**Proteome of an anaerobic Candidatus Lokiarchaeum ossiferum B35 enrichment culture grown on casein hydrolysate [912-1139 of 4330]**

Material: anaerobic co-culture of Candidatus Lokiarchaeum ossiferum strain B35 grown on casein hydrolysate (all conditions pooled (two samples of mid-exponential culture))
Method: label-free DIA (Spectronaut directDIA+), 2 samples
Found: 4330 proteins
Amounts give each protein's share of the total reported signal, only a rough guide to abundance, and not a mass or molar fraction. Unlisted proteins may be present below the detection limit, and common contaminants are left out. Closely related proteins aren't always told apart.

DGCBBPAI01999 (Nucleoid occlusion factor SlmA): 0.017%; DGCBBPAI01587 (UDP-N-acetylmuramoyl-L-alanyl-D-glutamate--2,6-diaminopimelate ligase): 0.017%; GNAMCCOK02687 (hypothetical protein): 0.017%; GNAMCCOK05078 (Fatty acid oxidation complex subunit alpha): 0.017%; GNAMCCOK00726 (Phosphoglucosamine mutase): 0.017%; DGCBBPAI00009 (hypothetical protein): 0.017%; GNAMCCOK04587 (Aspartate--tRNA(Asp/Asn) ligase): 0.017%; DGCBBPAI00988 (hypothetical protein): 0.017%; GNAMCCOK03684 (hypothetical protein): 0.017%; GNAMCCOK04059 (hypothetical protein): 0.017%; DGCBBPAI00096 (hypothetical protein): 0.017%; CGNILGKJ02907 (Leucine--tRNA ligase): 0.017%; GNAMCCOK04635 (hypothetical protein): 0.017%; GNAMCCOK01431 (Threonine--tRNA ligase): 0.017%; DGCBBPAI02046 (hypothetical protein): 0.017%; DGCBBPAI00945 (hypothetical protein): 0.017%; DGCBBPAI02136 (ABC transporter glutamine-binding protein GlnH): 0.017%; DGCBBPAI00008 (Gamma-glutamyl phosphate reductase): 0.017%; GNAMCCOK02160 (hypothetical protein): 0.017%; DGCBBPAI01512 (Lon protease): 0.017%; GNAMCCOK04713 (Ornithine carbamoyltransferase, anabolic): 0.017%; GNAMCCOK00748 (Ferredoxin--NADP reductase): 0.017%; GNAMCCOK04267 (hypothetical protein): 0.017%; GNAMCCOK00963 (TATA-box-binding protein): 0.017%; GNAMCCOK02499 (Phenylalanine--tRNA ligase beta subunit): 0.016%; DGCBBPAI03100 (Acetyl-coenzyme A synthetase): 0.016%; GNAMCCOK00368 (Ferredoxin--NADP reductase): 0.016%; GNAMCCOK00419 (hypothetical protein): 0.016%; DGCBBPAI01421 (Adenosine kinase): 0.016%.
GNAMCCOK02659 (Uridylate kinase): 0.016%; GNAMCCOK01172 (30S ribosomal protein S19e): 0.016%; GNAMCCOK00488 (ATP-dependent RNA helicase SrmB): 0.016%; GNAMCCOK00924 (Archaeal histone A): 0.016%; DGCBBPAI01780 (Xaa-Pro aminopeptidase): 0.016%; DGCBBPAI02051 (hypothetical protein): 0.016%; DGCBBPAI02814 (NADPH-flavin oxidoreductase): 0.016%; GNAMCCOK02256 (hypothetical protein): 0.016%; GNAMCCOK02951 (hypothetical protein): 0.016%; GNAMCCOK01552 (hypothetical protein): 0.016%; GNAMCCOK02697 (hypothetical protein): 0.016%; DGCBBPAI00253 (Thiol-disulfide oxidoreductase ResA): 0.016%; GNAMCCOK00125 (hypothetical protein): 0.016%; BGHNGLKD00860 (30S ribosomal protein S20): 0.016%; GNAMCCOK00739 (hypothetical protein): 0.016%; GNAMCCOK01450 (Bifunctional purine biosynthesis protein PurH): 0.016%; DGCBBPAI03255 (hypothetical protein): 0.016%; DGCBBPAI00270 (4-hydroxy-tetrahydrodipicolinate reductase): 0.016%; GNAMCCOK04569 (hypothetical protein): 0.016%; DGCBBPAI02174 (hypothetical protein): 0.016%; GNAMCCOK02586 (Imidazolonepropionase): 0.016%; DGCBBPAI02818 (3-phosphoshikimate 1-carboxyvinyltransferase): 0.016%; GNAMCCOK04166 (hypothetical protein): 0.016%; GNAMCCOK01829 (hypothetical protein): 0.016%; GNAMCCOK00187 (Ion-translocating oxidoreductase complex subunit B): 0.016%; DGCBBPAI02815 (2-amino-4,5-dihydroxy-6-oxo-7-(phosphonooxy)heptanoate synthase): 0.016%; DGCBBPAI02165 (Carbon monoxide dehydrogenase 2): 0.016%; GNAMCCOK04632 (hypothetical protein): 0.016%; GNAMCCOK01177 (Prefoldin subunit alpha): 0.016%.
GNAMCCOK04068 (hypothetical protein): 0.016%; DGCBBPAI02018 (Peroxiredoxin): 0.016%; GNAMCCOK04167 (hypothetical protein): 0.016%; DGCBBPAI00175 (hypothetical protein): 0.016%; DGCBBPAI01153 (Acetylglutamate kinase): 0.015%; GNAMCCOK02047 (F420-non-reducing hydrogenase vhc iron-sulfur subunit D): 0.015%; GNAMCCOK01570 (DNA polymerase sliding clamp): 0.015%; DGCBBPAI00071 (hypothetical protein): 0.015%; GNAMCCOK03202 (Methionine aminopeptidase 1, mitochondrial): 0.015%; DGCBBPAI03025 (Methylthioribulose-1-phosphate dehydratase): 0.015%; DGCBBPAI00208 (Periplasmic): 0.015%; GNAMCCOK00999 (hypothetical protein): 0.015%; GNAMCCOK04174 (V-type ATP synthase alpha chain): 0.015%; DGCBBPAI01016 (Lactate utilization protein A): 0.015%; GNAMCCOK03207 (hypothetical protein): 0.015%; GNAMCCOK00485 (RNA polymerase-associated protein RapA): 0.015%; DGCBBPAI01758 (Glycerol-3-phosphate dehydrogenase 2): 0.015%; GNAMCCOK02686 (Translation initiation factor 2 subunit beta): 0.015%; GNAMCCOK02376 (hypothetical protein): 0.015%; GNAMCCOK05069 (hypothetical protein): 0.015%; DGCBBPAI02825 (Tryptophan synthase beta chain): 0.015%; GNAMCCOK04557 (hypothetical protein): 0.015%; DGCBBPAI00198 (hypothetical protein): 0.015%; GNAMCCOK01000 (hypothetical protein): 0.015%; GNAMCCOK02318 (hypothetical protein): 0.015%; GNAMCCOK02916 (Segregation and condensation protein B): 0.015%; GNAMCCOK04061 (hypothetical protein): 0.015%; GNAMCCOK04654 (hypothetical protein): 0.015%; BGHNGLKD02764 (Translational regulator CsrA): 0.015%.
GNAMCCOK03594 (50S ribosomal protein L22): 0.015%; DGCBBPAI00698 (hypothetical protein): 0.015%; DGCBBPAI00232 (2,3-bisphosphoglycerate-independent phosphoglycerate mutase): 0.015%; GNAMCCOK02998 (hypothetical protein): 0.015%; DGCBBPAI02899 (Menaquinone reductase, integral membrane subunit): 0.015%; GNAMCCOK01846 (Isoleucine--tRNA ligase): 0.015%; DGCBBPAI00264 (ATP-dependent Clp protease ATP-binding subunit ClpA): 0.015%; GNAMCCOK02495 (hypothetical protein): 0.015%; GNAMCCOK02014 (hypothetical protein): 0.015%; GNAMCCOK04160 (hypothetical protein): 0.015%; GNAMCCOK02163 (hypothetical protein): 0.015%; DGCBBPAI01646 (hypothetical protein): 0.015%; GNAMCCOK01708 (hypothetical protein): 0.015%; GNAMCCOK02048 (H(2):CoB-CoM heterodisulfide,ferredoxin reductase subunit A): 0.015%; GNAMCCOK02790 (hypothetical protein): 0.015%; GNAMCCOK04843 (Ferredoxin--NADP reductase): 0.015%; GNAMCCOK04676 (Phosphoribosylamine--glycine ligase): 0.015%; DGCBBPAI01305 (4-hydroxy-3-methylbut-2-en-1-yl diphosphate synthase (flavodoxin)): 0.015%; DGCBBPAI00659 (Glutamine synthetase): 0.015%; GNAMCCOK02827 (hypothetical protein): 0.015%; DGCBBPAI00260 (hypothetical protein): 0.015%; GNAMCCOK03199 (2-methoxy-6-polyprenyl-1,4-benzoquinol methylase, mitochondrial): 0.015%; DGCBBPAI00290 (Outer membrane protein assembly factor BamD): 0.015%; GNAMCCOK00638 (hypothetical protein): 0.014%; GNAMCCOK02664 (hypothetical protein): 0.014%; DGCBBPAI01047 (Inner membrane protein YgaP): 0.014%; DGCBBPAI01667 (Protein translocase subunit SecA): 0.014%; GNAMCCOK03633 (UDP-4-amino-4-deoxy-L-arabinose--oxoglutarate aminotransferase): 0.014%; GNAMCCOK04216 (Malate dehydrogenase): 0.014%.
DGCBBPAI00857 (hypothetical protein): 0.014%; DGCBBPAI00020 (Ion-translocating oxidoreductase complex subunit B): 0.014%; BGHNGLKD00271 (hypothetical protein): 0.014%; GNAMCCOK01156 (Formate--tetrahydrofolate ligase): 0.014%; GNAMCCOK04272 (30S ribosomal protein S8e): 0.014%; GNAMCCOK01981 (hypothetical protein): 0.014%; GNAMCCOK01587 (DNA-directed RNA polymerase subunit A'): 0.014%; GNAMCCOK04547 (hypothetical protein): 0.014%; GNAMCCOK04492 (Methionine aminopeptidase): 0.014%; DGCBBPAI01367 (hypothetical protein): 0.014%; DGCBBPAI00681 (Putative universal stress protein): 0.014%; DGCBBPAI02032 (Acyl-[acyl-carrier-protein]--UDP-N-acetylglucosamine O-acyltransferase): 0.014%; GNAMCCOK00581 (hypothetical protein): 0.014%; GNAMCCOK02029 (Sulfur carrier protein TusA): 0.014%; GNAMCCOK04845 (hypothetical protein): 0.014%; DGCBBPAI00248 (hypothetical protein): 0.014%; GNAMCCOK01356 (hypothetical protein): 0.014%; DGCBBPAI00042 (Chaperone protein ClpB): 0.014%; DGCBBPAI02265 (hypothetical protein): 0.014%; DGCBBPAI01640 (PqqA peptide cyclase): 0.014%; DGCBBPAI00639 (hypothetical protein): 0.014%; DGCBBPAI01731 (Cyclic dehypoxanthine futalosine synthase): 0.014%; DGCBBPAI02484 (hypothetical protein): 0.014%; DGCBBPAI02198 (Betaine aldehyde dehydrogenase): 0.014%; DGCBBPAI01300 (Farnesyl diphosphate synthase): 0.014%; GNAMCCOK02199 (Galactokinase): 0.014%; DGCBBPAI01223 (D-threonate 4-phosphate dehydrogenase): 0.014%; GNAMCCOK02820 (hypothetical protein): 0.014%; DGCBBPAI01603 (2,3-diketo-L-gulonate-binding periplasmic protein YiaO): 0.014%.
DGCBBPAI02389 (Inositol 2-dehydrogenase/D-chiro-inositol 3-dehydrogenase): 0.014%; DGCBBPAI02227 (Transcription termination/antitermination protein NusG): 0.014%; DGCBBPAI02190 (hypothetical protein): 0.014%; GNAMCCOK03979 (hypothetical protein): 0.014%; GNAMCCOK03159 (hypothetical protein): 0.014%; GNAMCCOK03871 (hypothetical protein): 0.014%; DGCBBPAI00111 (RNA polymerase sigma factor RpoD): 0.013%; GNAMCCOK00420 (hypothetical protein): 0.013%; DGCBBPAI03190 (hypothetical protein): 0.013%; DGCBBPAI02745 (Efflux pump periplasmic linker BepD): 0.013%; GNAMCCOK04252 (hypothetical protein): 0.013%; DGCBBPAI02760 (Serine-pyruvate aminotransferase): 0.013%; GNAMCCOK04411 (hypothetical protein): 0.013%; DGCBBPAI02809 (hypothetical protein): 0.013%; GNAMCCOK03556 (H(2):CoB-CoM heterodisulfide,ferredoxin reductase subunit B): 0.013%; GNAMCCOK04441 (hypothetical protein): 0.013%; GNAMCCOK00070 (Methionine--tRNA ligase): 0.013%; DGCBBPAI02762 (N-acetyl-gamma-glutamyl-phosphate reductase): 0.013%; DGCBBPAI01224 (ATP-dependent 6-phosphofructokinase): 0.013%; DGCBBPAI03113 (hypothetical protein): 0.013%; DGCBBPAI01812 (Redox-sensing transcriptional repressor Rex 1): 0.013%; DGCBBPAI03061 (hypothetical protein): 0.013%; DGCBBPAI02865 (hypothetical protein): 0.013%; GNAMCCOK00657 (hypothetical protein): 0.013%; DGCBBPAI02581 (Purine-binding protein): 0.013%; DGCBBPAI00775 (Glutamine transport ATP-binding protein GlnQ): 0.013%; GNAMCCOK04558 (hypothetical protein): 0.013%; GNAMCCOK03565 (hypothetical protein): 0.013%; DGCBBPAI00712: 0.013%.
GNAMCCOK04024 (GDP-L-fucose synthase): 0.013%; GNAMCCOK01902 (hypothetical protein): 0.013%; DGCBBPAI01532 (2-oxoglutarate carboxylase small subunit): 0.013%; DGCBBPAI00284 (hypothetical protein): 0.013%; GNAMCCOK04007 (hypothetical protein): 0.013%; DGCBBPAI00295 (hypothetical protein): 0.013%; DGCBBPAI03114 (Intermembrane phospholipid transport system binding protein MlaC): 0.013%; GNAMCCOK00087 (RutC family protein): 0.013%; GNAMCCOK02470 (hypothetical protein): 0.013%; DGCBBPAI01027 (hypothetical protein): 0.013%; GNAMCCOK04855 (hypothetical protein): 0.013%; GNAMCCOK02970 (hypothetical protein): 0.013%; GNAMCCOK00673 (hypothetical protein): 0.013%; GNAMCCOK01898 (hypothetical protein): 0.013%; GNAMCCOK02751 (Lysine--tRNA ligase): 0.013%; DGCBBPAI02744 (Efflux pump membrane transporter BepE): 0.013%; DGCBBPAI00276 (hypothetical protein): 0.013%; DGCBBPAI01531 (Acetyl-coenzyme A carboxylase carboxyl transferase subunit alpha): 0.013%; DGCBBPAI02816 (3-dehydroquinate synthase): 0.013%; DGCBBPAI02782 (hypothetical protein): 0.013%; DGCBBPAI02081 (hypothetical protein): 0.013%; DGCBBPAI01536 (Purine nucleoside phosphorylase 1): 0.013%; DGCBBPAI01556 (hypothetical protein): 0.013%; DGCBBPAI01821 (hypothetical protein): 0.013%; GNAMCCOK00120 (hypothetical protein): 0.013%; GNAMCCOK00667 (putative KH and PIN-domain containing protein): 0.013%; GNAMCCOK03610 (Glycine cleavage system H protein): 0.013%; GNAMCCOK04390 (hypothetical protein): 0.013%; GNAMCCOK02694 (hypothetical protein): 0.013%.
DGCBBPAI02773 (ADP-L-glycero-D-manno-heptose-6-epimerase): 0.013%; GNAMCCOK04848 (hypothetical protein): 0.013%; GNAMCCOK03380 (hypothetical protein): 0.013%; GNAMCCOK04211 (hypothetical protein): 0.013%; GNAMCCOK03584 (30S ribosomal protein S8): 0.012%; GNAMCCOK01859 (hypothetical protein): 0.012%; GNAMCCOK02012 (hypothetical protein): 0.012%; GNAMCCOK02750 (Vitamin B12 import ATP-binding protein BtuD): 0.012%; DGCBBPAI01219 (Dodecaprenyl-phosphate galacturonate synthase): 0.012%; DGCBBPAI03108 (ABC transporter arginine-binding protein 1): 0.012%; DGCBBPAI00013 (hypothetical protein): 0.012%; DGCBBPAI02661 (Homoserine dehydrogenase): 0.012%; GNAMCCOK04358 (GDP-mannose 4,6-dehydratase): 0.012%; GNAMCCOK01460 (hypothetical protein): 0.012%; DGCBBPAI00489 (hypothetical protein): 0.012%; DGCBBPAI02260 (HTH-type transcriptional regulator XynR): 0.012%; BGHNGLKD02349 (hypothetical protein): 0.012%; GNAMCCOK03200 (hypothetical protein): 0.012%; DGCBBPAI00223 (Cell shape-determining protein MreB): 0.012%; GNAMCCOK02776 (hypothetical protein): 0.012%; GNAMCCOK04508 (hypothetical protein): 0.012%; GNAMCCOK00861 (hypothetical protein): 0.012%; GNAMCCOK03806 (Hydroxyacylglutathione hydrolase): 0.012%; GNAMCCOK00973 (hypothetical protein): 0.012%; DGCBBPAI00590 (HTH-type transcriptional regulator PuuR): 0.012%.